TG 18:0_18:2_22:6

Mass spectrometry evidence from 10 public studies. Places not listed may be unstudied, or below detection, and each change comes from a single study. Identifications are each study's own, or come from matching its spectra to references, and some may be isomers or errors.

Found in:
- liver (Mus musculus) | 2 studies
- blood plasma (Homo sapiens) | 1 study
- U2OS cells (Homo sapiens) | 1 study
- adrenal gland (Mus musculus) | 1 study
- brain (Mus musculus) | 1 study
- eye (Mus musculus) | 1 study
- kidney (Mus musculus) | 1 study
- skeletal muscle (Mus musculus) | 1 study
- small intestine (Mus musculus) | 1 study
- testis (Mus musculus) | 1 study
- white adipose tissue (Mus musculus) | 1 study
- blood plasma (Mus musculus) | 1 study
- retina (Mus musculus) | 1 study
- heart (Mus musculus) | 1 study
- pancreatic tumor cancer cells (Mus musculus) | 1 study

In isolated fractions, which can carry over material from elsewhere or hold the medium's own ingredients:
- blood plasma, lipoprotein fractions (Mus musculus) | 1 study

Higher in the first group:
- mFOLFIRINOX for 24 h vs vehicle [human MiaPaCa-2 pancreatic cancer cells]: 4.8x (n=3)
- dimerizer (8 h) vs untreated [human U2OS osteosarcoma cells expressing Dmr-PERK]: 2.1x (n=3)
- dimerizer (24 h) vs untreated [human U2OS osteosarcoma cells expressing Dmr-PERK]: 4.8x (n=3)

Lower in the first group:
- Fads2 knockout vs wild type [liver of 8-10 week old male C57BL/6J mice]: 2.3x (n=3)